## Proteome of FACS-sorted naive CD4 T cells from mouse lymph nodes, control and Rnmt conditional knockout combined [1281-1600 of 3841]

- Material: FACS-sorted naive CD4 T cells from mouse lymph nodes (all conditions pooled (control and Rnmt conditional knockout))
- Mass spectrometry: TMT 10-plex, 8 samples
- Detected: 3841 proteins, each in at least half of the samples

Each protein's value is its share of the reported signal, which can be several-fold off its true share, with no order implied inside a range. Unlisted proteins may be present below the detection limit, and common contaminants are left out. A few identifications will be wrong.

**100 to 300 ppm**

| Symbol | Accession | Name |
| --- | --- | --- |
| Aak1 | Q3UHJ0 | AP2-associated protein kinase 1 |
| Aatf | Q9JKX4 | Protein AATF |
| Abi1 | Q8CBW3 | Abl interactor 1 |
| Acaa1a/Acaa1b | Q921H8 | 3-ketoacyl-CoA thiolase A, peroxisomal |
| Ado | Q6PDY2 | 2-aminoethanethiol dioxygenase |
| Adpgk | Q8VDL4 | ADP-dependent glucokinase |
| Adrm1 | Q9JKV1 | Proteasomal ubiquitin receptor ADRM1 |
| Afg3l2 | Q8JZQ2 | Mitochondrial inner membrane m-AAA protease component AFG3L2 |
| Agk | Q9ESW4 | Acylglycerol kinase, mitochondrial |
| Ago1 | Q8CJG1 | Protein argonaute-1 |
| Akr7a2 | Q8CG76 | Aflatoxin B1 aldehyde reductase member 2 |
| Alb | P07724 | Albumin |
| Alg1 | Q921Q3 | Chitobiosyldiphosphodolichol beta-mannosyltransferase |
| Ampd2 | Q9DBT5 | AMP deaminase 2 |
| Ankfy1 | Q810B6 | Rabankyrin-5 |
| Ap1m1 | P35585 | AP-1 complex subunit mu-1 |
| Arrb2 | Q91YI4 | Beta-arrestin-2 |
| Atad2 | Q8CDM1 | ATPase family AAA domain-containing protein 2 |
| Atf1 | P81269 | Cyclic AMP-dependent transcription factor ATF-1 |
| Atp5po | Q9DB20 | ATP synthase peripheral stalk subunit OSCP, mitochondrial |
| Babam1 | Q3UI43 | BRISC and BRCA1-A complex member 1 |
| Babam2 | Q8K3W0 | BRISC and BRCA1-A complex member 2 |
| Bcat2 | O35855 | Branched-chain-amino-acid aminotransferase, mitochondrial |
| Bin1 | O08539 | Myc box-dependent-interacting protein 1 |
| Brcc3 | P46737 | Lys-63-specific deubiquitinase BRCC36 |
| Capg | P24452 | Macrophage-capping protein |
| Card19 | Q9D1I2 | Caspase recruitment domain-containing protein 19 |
| Carmil2 | Q3V3V9 | Capping protein, Arp2/3 and myosin-I linker protein 2 |
| Cars1 | Q9ER72 | Cysteine--tRNA ligase, cytoplasmic |
| Ccdc12 | Q8R344 | Coiled-coil domain-containing protein 12 |
| Ccdc127 | Q3TC33 | Coiled-coil domain-containing protein 127 |
| Ccdc88c | Q6VGS5 | Protein Daple |
| Ccr7 | P47774 | C-C chemokine receptor type 7 |
| Celf2 | Q9Z0H4 | CUGBP Elav-like family member 2 |
| Cep135 | Q6P5D4 | Centrosomal protein of 135 kDa |
| Cherp | Q8CGZ0 | Calcium homeostasis endoplasmic reticulum protein |
| Ciao1 | Q99KN2 | Probable cytosolic iron-sulfur protein assembly protein CIAO1 |
| Ckap5 | A2AGT5 | Cytoskeleton-associated protein 5 |
| Clip1 | Q922J3 | CAP-Gly domain-containing linker protein 1 |
| Clk3 | O35492 | Dual specificity protein kinase CLK3 |
| Cmas | Q99KK2 | N-acylneuraminate cytidylyltransferase |
| Cnn2 | Q08093 | Calponin-2 |
| Cope | O89079 | Coatomer subunit epsilon |
| Cpox | P36552 | Oxygen-dependent coproporphyrinogen-III oxidase, mitochondrial |
| Cpsf7 | Q8BTV2 | Cleavage and polyadenylation specificity factor subunit 7 |
| Crebbp | P45481 | Histone lysine acetyltransferase CREBBP |
| Crot | Q9DC50 | Peroxisomal carnitine O-octanoyltransferase |
| Csnk2a1 | Q60737 | Casein kinase II subunit alpha |
| Cstf3 | Q99LI7 | Cleavage stimulation factor subunit 3 |
| Ctr9 | Q62018 | RNA polymerase-associated protein CTR9 homolog |
| Cwc15 | Q9JHS9 | Spliceosome-associated protein CWC15 homolog |
| Cwf19l2 | Q8BG79 | CWF19-like protein 2 |
| Cxxc1 | Q9CWW7 | CXXC-type zinc finger protein 1 |
| Cyth4 | Q80YW0 | Cytohesin-4 |
| Czib | Q8BHG2 | CXXC motif containing zinc binding protein |
| Ddb2 | Q99J79 | DNA damage-binding protein 2 |
| Ddx18 | Q8K363 | ATP-dependent RNA helicase DDX18 |
| Ddx27 | Q921N6 | Probable ATP-dependent RNA helicase DDX27 |
| Ddx54 | Q8K4L0 | ATP-dependent RNA helicase DDX54 |
| Ddx55 | Q6ZPL9 | ATP-dependent RNA helicase DDX55 |
| Ddx56 | Q9D0R4 | Probable ATP-dependent RNA helicase DDX56 |
| Dennd1c | Q8CFK6 | DENN domain-containing protein 1C |
| Dennd2d | Q91VV4 | DENN domain-containing protein 2D |
| Dera | Q91YP3 | Deoxyribose-phosphate aldolase |
| Dgkz | Q80UP3 | Diacylglycerol kinase zeta |
| Dhx30 | Q99PU8 | ATP-dependent RNA helicase DHX30 |
| Dnaja1 | P63037 | DnaJ homolog subfamily A member 1 |
| Dnajb11 | Q99KV1 | DnaJ homolog subfamily B member 11 |
| Dnajb6 | O54946 | DnaJ homolog subfamily B member 6 |
| Dnajc17 | Q91WT4 | DnaJ homolog subfamily C member 17 |
| Dph5 | Q9CWQ0 | Diphthine methyl ester synthase |
| Dsp | E9Q557 | Desmoplakin |
| Dtd1 | Q9DD18 | D-aminoacyl-tRNA deacylase 1 |
| Ebp | P70245 | 3-beta-hydroxysteroid-Delta(8),Delta(7)-isomerase |
| Echs1 | Q8BH95 | Enoyl-CoA hydratase, mitochondrial |
| Ecpas | Q6PDI5 | Proteasome adapter and scaffold protein ECM29 |
| Edc3 | Q8K2D3 | Enhancer of mRNA-decapping protein 3 |
| Eed | Q921E6 | Polycomb protein EED |
| Efhd2 | Q9D8Y0 | EF-hand domain-containing protein D2 |
| Ehmt2 | Q9Z148 | Histone-lysine N-methyltransferase EHMT2 |
| Eif2b4 | Q61749 | Translation initiation factor eIF2B subunit delta |
| Eif2d | Q61211 | Eukaryotic translation initiation factor 2D |
| Eif4e | P63073 | Eukaryotic translation initiation factor 4E |
| Eif5a | P63242 | Eukaryotic translation initiation factor 5A-1 |
| Eloa | Q8CB77 | Elongin-A |
| Elob | P62869 | Elongin-B |
| Elp1 | Q7TT37 | Elongator complex protein 1 |
| Emc2 | Q9CRD2 | ER membrane protein complex subunit 2 |
| Emg1 | O35130 | Ribosomal RNA small subunit methyltransferase NEP1 |
| Engase | Q8BX80 | Cytosolic endo-beta-N-acetylglucosaminidase |
| Epb41 | P48193 | Protein 4.1 |
| Erp44 | Q9D1Q6 | Endoplasmic reticulum resident protein 44 |
| Exosc2 | Q8VBV3 | Exosome complex component RRP4 |
| Exosc6 | Q8BTW3 | Exosome complex component MTR3 |
| Faah | O08914 | Fatty-acid amide hydrolase 1 |
| Faf1 | P54731 | FAS-associated factor 1 |
| Fam114a2 | Q8VE88 | Protein FAM114A2 |
| Fam50a | Q9WV03 | Protein FAM50A |
| Fam98b | Q80VD1 | Protein FAM98B |
| Fbxo22 | Q78JE5 | F-box only protein 22 |
| Fen1 | P39749 | Flap endonuclease 1 |
| Fh | P97807 | Fumarate hydratase, mitochondrial |
| Fkbp3 | Q62446 | Peptidyl-prolyl cis-trans isomerase FKBP3 |
| Fkbp8 | O35465 | Peptidyl-prolyl cis-trans isomerase FKBP8 |
| Flii | Q9JJ28 | Protein flightless-1 homolog |
| Flot1 | O08917 | Flotillin-1 |
| Fnbp4 | Q6ZQ03 | Formin-binding protein 4 |
| Fus | P56959 | RNA-binding protein FUS |
| G3bp1 | P97855 | Ras GTPase-activating protein-binding protein 1 |
| Gapvd1 | Q6PAR5 | GTPase-activating protein and VPS9 domain-containing protein 1 |
| Gatad2b | Q8VHR5 | Transcriptional repressor p66-beta |
| Gatd1 | Q8BFQ8 | Glutamine amidotransferase-like class 1 domain-containing protein 1 |
| Gemin5 | Q8BX17 | Gem-associated protein 5 |
| Gimap3 | Q99MI6 | GTPase IMAP family member 3 |
| Gmds | Q8K0C9 | GDP-mannose 4,6 dehydratase |
| Golga5 | Q9QYE6 | Golgin subfamily A member 5 |
| Grhpr | Q91Z53 | Glyoxylate reductase/hydroxypyruvate reductase |
| Gsr | P47791 | Glutathione reductase, mitochondrial |
| Gtf2f1 | Q3THK3 | General transcription factor IIF subunit 1 |
| Gtf3c1 | Q8K284 | General transcription factor 3C polypeptide 1 |
| Gtpbp1 | O08582 | GTP-binding protein 1 |
| Gusb | P12265 | Beta-glucuronidase |
| H1-2 | P15864 | Histone H1.2 |
| H2bc26/H2bu2 | Q8CGP0 | Histone H2B type 3-B |
| Hacd3 | Q8K2C9 | Very-long-chain (3R)-3-hydroxyacyl-CoA dehydratase 3 |
| Hdac2 | P70288 | Histone deacetylase 2 |
| Heatr5b | Q8C547 | HEAT repeat-containing protein 5B |
| Hectd1 | Q69ZR2 | E3 ubiquitin-protein ligase HECTD1 |
| Hexb | P20060 | Beta-hexosaminidase subunit beta |
| Hibch | Q8QZS1 | 3-hydroxyisobutyryl-CoA hydrolase, mitochondrial |
| Hpf1 | Q8CFE2 | Histone PARylation factor 1 |
| Hsd17b12 | O70503 | Very-long-chain 3-oxoacyl-CoA reductase |
| Hspbp1 | Q99P31 | Hsp70-binding protein 1 |
| Iars1 | Q8BU30 | Isoleucine--tRNA ligase, cytoplasmic |
| Iba57 | Q8CAK1 | Iron-sulfur cluster assembly factor IBA57, mitochondrial |
| Ide | Q9JHR7 | Insulin-degrading enzyme |
| Ikbkg | O88522 | NF-kappa-B essential modulator |
| Ints4 | Q8CIM8 | Integrator complex subunit 4 |
| Iws1 | Q8C1D8 | Protein IWS1 homolog |
| Kat5 | Q8CHK4 | Histone acetyltransferase KAT5 |
| Katna1 | Q9WV86 | Katanin p60 ATPase-containing subunit A1 |
| Klc4 | Q9DBS5 | Kinesin light chain 4 |
| Klf13 | Q9JJZ6 | Krueppel-like factor 13 |
| Kpna4 | O35343 | Importin subunit alpha-3 |
| Lactb | Q9EP89 | Serine beta-lactamase-like protein LACTB, mitochondrial |
| Llph | Q9D945 | Protein LLP homolog |
| Lrrc59 | Q922Q8 | Leucine-rich repeat-containing protein 59 |
| Ly75 | Q60767 | Lymphocyte antigen 75 |
| Map4 | P27546 | Microtubule-associated protein 4 |
| Map4k2 | Q61161 | Mitogen-activated protein kinase kinase kinase kinase 2 |
| Mark2 | Q05512 | Serine/threonine-protein kinase MARK2 |
| Mau2 | Q9D2X5 | MAU2 chromatid cohesion factor homolog |
| Mccc1 | Q99MR8 | Methylcrotonoyl-CoA carboxylase subunit alpha, mitochondrial |
| Mcm3ap | Q9WUU9 | Germinal-center associated nuclear protein |
| Mcmbp | Q8R3C0 | Mini-chromosome maintenance complex-binding protein |
| Mcu | Q3UMR5 | Calcium uniporter protein, mitochondrial |
| Mia2 | Q91ZV0 | Melanoma inhibitory activity protein 2 |
| Morc3 | F7BJB9 | MORC family CW-type zinc finger protein 3 |
| Mpst | Q99J99 | 3-mercaptopyruvate sulfurtransferase |
| Mtarc2 | Q922Q1 | Mitochondrial amidoxime reducing component 2 |
| Mtx1 | P47802 | Metaxin-1 |
| Myd88 | P22366 | Myeloid differentiation primary response protein MyD88 |
| Naa25 | Q8BWZ3 | N-alpha-acetyltransferase 25, NatB auxiliary subunit |
| Napa | Q9DB05 | Alpha-soluble NSF attachment protein |
| Ncbp3 | Q8BZR9 | Nuclear cap-binding protein subunit 3 |
| Ndufa10 | Q99LC3 | NADH dehydrogenase [ubiquinone] 1 alpha subcomplex subunit 10, mitochondrial |
| Nfatc1/Nfatc4/Nfatc3 | O88942 | Nuclear factor of activated T-cells, cytoplasmic 1 |
| Nfatc2 | Q60591 | Nuclear factor of activated T-cells, cytoplasmic 2 |
| Nifk | Q91VE6 | MKI67 FHA domain-interacting nucleolar phosphoprotein |
| Nomo1 | Q6GQT9 | BOS complex subunit NOMO1 |
| Nop2 | Q922K7 | 28S rRNA (cytosine-C(5))-methyltransferase |
| Nop9 | Q8BMC4 | Nucleolar protein 9 |
| Npepl1 | Q6NSR8 | Probable aminopeptidase NPEPL1 |
| Nsd3 | Q6P2L6 | Histone-lysine N-methyltransferase NSD3 |
| Nt5c3a | Q9D020 | Cytosolic 5'-nucleotidase 3A |
| Nup160 | Q9Z0W3 | Nuclear pore complex protein Nup160 |
| Nup85 | Q8R480 | Nuclear pore complex protein Nup85 |
| Opa3 | Q505D7 | Optic atrophy 3 protein homolog |
| Osbpl8 | B9EJ86 | Oxysterol-binding protein-related protein 8 |
| Paf1 | Q8K2T8 | RNA polymerase II-associated factor 1 homolog |
| Pbrm1 | Q8BSQ9 | Protein polybromo-1 |
| Pdia6 | Q922R8 | Protein disulfide-isomerase A6 |
| Pgam5 | Q8BX10 | Serine/threonine-protein phosphatase PGAM5, mitochondrial |
| Pgls | Q9CQ60 | 6-phosphogluconolactonase |
| Pgrmc1 | O55022 | Membrane-associated progesterone receptor component 1 |
| Pgrmc2 | Q80UU9 | Membrane-associated progesterone receptor component 2 |
| Phf1 | Q9Z1B8 | PHD finger protein 1 |
| Phf14 | Q9D4H9 | PHD finger protein 14 |
| Phf6 | Q9D4J7 | PHD finger protein 6 |
| Phpt1 | Q9DAK9 | 14 kDa phosphohistidine phosphatase |
| Pithd1 | Q8BWR2 | PITH domain-containing protein 1 |
| Pitpnm1 | O35954 | Membrane-associated phosphatidylinositol transfer protein 1 |
| Pitrm1 | Q8K411 | Presequence protease, mitochondrial |
| Plpbp | Q9Z2Y8 | Pyridoxal phosphate homeostasis protein |
| Polr2c | P97760 | DNA-directed RNA polymerase II subunit RPB3 |
| Polr2e | Q80UW8 | DNA-directed RNA polymerases I, II, and III subunit RPABC1 |
| Ppig | A2AR02 | Peptidyl-prolyl cis-trans isomerase G |
| Ppm1h | Q3UYC0 | Protein phosphatase 1H |
| Ppp1r12c | Q3UMT1 | Protein phosphatase 1 regulatory subunit 12C |
| Ppp2r2d | Q925E7 | Serine/threonine-protein phosphatase 2A 55 kDa regulatory subunit B delta isoform |
| Prp4k | Q61136 | Serine/threonine-protein kinase PRP4 homolog |
| Psd4 | Q8BLR5 | PH and SEC7 domain-containing protein 4 |
| Psmd11 | Q8BG32 | 26S proteasome non-ATPase regulatory subunit 11 |
| Psmd4 | O35226 | 26S proteasome non-ATPase regulatory subunit 4 |
| Psph | Q99LS3 | Phosphoserine phosphatase |
| Ptpn1 | P35821 | Tyrosine-protein phosphatase non-receptor type 1 |
| Pwp2 | Q8BU03 | Periodic tryptophan protein 2 homolog |
| Pwwp3a | Q6DID5 | PWWP domain-containing DNA repair factor 3A |
| Rab10 | P61027 | Ras-related protein Rab-10 |
| Rab5a | Q9CQD1 | Ras-related protein Rab-5A |
| Rad23b | P54728 | UV excision repair protein RAD23 homolog B |
| Ralgapa1 | Q6GYP7 | Ral GTPase-activating protein subunit alpha-1 |
| Rbl2 | Q64700 | Retinoblastoma-like protein 2 |
| Rbm12b2/Rbm12b1 | Q66JV4 | RNA-binding protein 12B-B |
| Rbm17 | Q8JZX4 | Splicing factor 45 |
| Rbm7 | Q9CQT2 | RNA-binding protein 7 |
| Rbmx2 | Q8R0F5 | RNA-binding motif protein, X-linked 2 |
| Rbpj/Rbpjl | P31266 | Recombining binding protein suppressor of hairless |
| Rel | P15307 | Proto-oncogene c-Rel |
| Rfc3 | Q8R323 | Replication factor C subunit 3 |
| Rftn1 | Q6A0D4 | Raftlin |
| Rhoh | Q9D3G9 | Rho-related GTP-binding protein RhoH |
| Rngtt | O55236 | mRNA-capping enzyme |
| Rpa1 | Q8VEE4 | Replication protein A 70 kDa DNA-binding subunit |
| Rpl27a | P14115 | Large ribosomal subunit protein uL15 |
| Rpl9 | P51410 | Large ribosomal subunit protein uL6 |
| Rpp30 | O88796 | Ribonuclease P protein subunit p30 |
| Rps29 | P62274 | Small ribosomal subunit protein uS14 |
| Rps6ka4 | Q9Z2B9 | Ribosomal protein S6 kinase alpha-4 |
| Rsl1d1 | Q8BVY0 | Ribosomal L1 domain-containing protein 1 |
| Rtf1 | A2AQ19 | RNA polymerase-associated protein RTF1 homolog |
| Ruvbl1 | P60122 | RuvB-like 1 |
| Sash3 | Q8K352 | SAM and SH3 domain-containing protein 3 |
| Scaf8 | Q6DID3 | SR-related and CTD-associated factor 8 |
| Sdr39u1 | Q5M8N4 | Epimerase family protein SDR39U1 |
| Sec23ip | Q6NZC7 | SEC23-interacting protein |
| Senp7 | Q8BUH8 | Sentrin-specific protease 7 |
| Serf2 | P84102 | Small EDRK-rich factor 2 |
| Setx | A2AKX3 | Probable helicase senataxin |
| Sh3gl1 | Q62419 | Endophilin-A2 |
| Sh3glb2 | Q8R3V5 | Endophilin-B2 |
| Sipa1 | P46062 | Signal-induced proliferation-associated protein 1 |
| Skap1 | Q3UUV5 | Src kinase-associated phosphoprotein 1 |
| Slc12a7 | Q9WVL3 | Solute carrier family 12 member 7 |
| Slfn5 | Q8CBA2 | Schlafen family member 5 |
| Smarca2 | Q6DIC0 | SWI/SNF-related matrix-associated actin-dependent regulator of chromatin subfamily A member 2 |
| Smarcc1 | P97496 | SWI/SNF complex subunit SMARCC1 |
| Smc5 | Q8CG46 | Structural maintenance of chromosomes protein 5 |
| Snrpa | Q62189 | U1 small nuclear ribonucleoprotein A |
| Sorcs2 | Q9EPR5 | VPS10 domain-containing receptor SorCS2 |
| Spag9 | Q58A65 | C-Jun-amino-terminal kinase-interacting protein 4 |
| Spn | P15702 | Leukosialin |
| Spout1 | Q3UHX9 | 28S rRNA (uridine-N(3))-methyltransferase |
| Spryd4 | Q91WK1 | SPRY domain-containing protein 4 |
| St13 | Q99L47 | Hsc70-interacting protein |
| Stag2 | O35638 | Cohesin subunit SA-2 |
| Stat2 | Q9WVL2 | Signal transducer and activator of transcription 2 |
| Stat4 | P42228 | Signal transducer and activator of transcription 4 |
| Stat6 | P52633 | Signal transducer and transcription activator 6 |
| Sumo1 | P63166 | Small ubiquitin-related modifier 1 |
| Syne3 | Q4FZC9 | Nesprin-3 |
| Synj1 | Q8CHC4 | Synaptojanin-1 |
| Synm | Q70IV5 | Synemin |
| Tapbpl | Q8VD31 | Tapasin-related protein |
| Tbk1 | Q9WUN2 | Serine/threonine-protein kinase TBK1 |
| Tbl3 | Q8C4J7 | Transducin beta-like protein 3 |
| Terf2 | O35144 | Telomeric repeat-binding factor 2 |
| Tex10 | Q3URQ0 | Testis-expressed protein 10 |
| Tgtp1/Tgtp2 | Q62293 | T-cell-specific guanine nucleotide triphosphate-binding protein 1 |
| Thoc1 | Q8R3N6 | THO complex subunit 1 |
| Thyn1 | Q91YJ3 | Thymocyte nuclear protein 1 |
| Tmx1 | Q8VBT0 | Thioredoxin-related transmembrane protein 1 |
| Tnr | Q8BYI9 | Tenascin-R |
| Toe1 | Q9D2E2 | Target of EGR1 protein 1 |
| Traf3ip3 | Q8C0G2 | TRAF3-interacting JNK-activating modulator |
| Traf5 | P70191 | TNF receptor-associated factor 5 |
| Trim21 | Q62191 | E3 ubiquitin-protein ligase TRIM21 |
| Trim56 | Q80VI1 | E3 ubiquitin-protein ligase TRIM56 |
| Triobp | Q99KW3 | TRIO and F-actin-binding protein |
| Tsnax | Q9QZE7 | Translin-associated protein X |
| Ttc27 | Q8CD92 | Tetratricopeptide repeat protein 27 |
| Ttll12 | Q3UDE2 | Tubulin--tyrosine ligase-like protein 12 |
| Txlna | Q6PAM1 | Alpha-taxilin |
| Txnrd1 | Q9JMH6 | Thioredoxin reductase 1, cytoplasmic |
| Uba2 | Q9Z1F9 | SUMO-activating enzyme subunit 2 |
| Ube2z | Q3UE37 | Ubiquitin-conjugating enzyme E2 Z |
| Ubxn4 | Q8VCH8 | UBX domain-containing protein 4 |
| Ubxn7 | Q6P5G6 | UBX domain-containing protein 7 |
| Uhrf2 | Q7TMI3 | E3 ubiquitin-protein ligase UHRF2 |
| Upf1 | Q9EPU0 | Regulator of nonsense transcripts 1 |
| Urod | P70697 | Uroporphyrinogen decarboxylase |
| Usp3 | Q91W36 | Ubiquitin carboxyl-terminal hydrolase 3 |
| Utp14a | Q640M1 | U3 small nucleolar RNA-associated protein 14 homolog A |
| Utp15 | Q8C7V3 | U3 small nucleolar RNA-associated protein 15 homolog |
| Utp18 | Q5SSI6 | U3 small nucleolar RNA-associated protein 18 homolog |
| Vamp8 | O70404 | Vesicle-associated membrane protein 8 |
| Vapa | Q9WV55 | Vesicle-associated membrane protein-associated protein A |
| Vcl | Q64727 | Vinculin |
| Vps35l | Q8BWQ6 | VPS35 endosomal protein-sorting factor-like |
| Vps52 | Q8C754 | Vacuolar protein sorting-associated protein 52 homolog |
| Vrk1 | Q80X41 | Serine/threonine-protein kinase VRK1 |
| Vsir | Q9D659 | V-type immunoglobulin domain-containing suppressor of T-cell activation |
| Vti1b | O88384 | Vesicle transport through interaction with t-SNAREs homolog 1B |
| Washc4 | Q3UMB9 | WASH complex subunit 4 |
| Wdr18 | Q4VBE8 | WD repeat-containing protein 18 |
| Wdr4 | Q9EP82 | tRNA (guanine-N(7)-)-methyltransferase non-catalytic subunit WDR4 |
| Wdr81 | Q5ND34 | WD repeat-containing protein 81 |
| Xpo5 | Q924C1 | Exportin-5 |
| Xrcc5 | P27641 | X-ray repair cross-complementing protein 5 |
| Xrcc6 | P23475 | X-ray repair cross-complementing protein 6 |
| Ypel5 | P62700 | Protein yippee-like 5 |
| Ythdc1 | E9Q5K9 | YTH domain-containing protein 1 |
| Ywhag | P61982 | 14-3-3 protein gamma |
| Yy1 | Q00899 | Transcriptional repressor protein YY1 |
| Zbtb14 | Q08376 | Zinc finger and BTB domain-containing protein 14 |
| Zc3h15 | Q3TIV5 | Zinc finger CCCH domain-containing protein 15 |
| Zmynd11 | Q8R5C8 | Zinc finger MYND domain-containing protein 11 |
| Znf22 | Q9ERU3 | Zinc finger protein 22 |
| Znf48 | Q3US17 | Zinc finger protein 48 |
| Znf638 | Q61464 | Zinc finger protein 638 |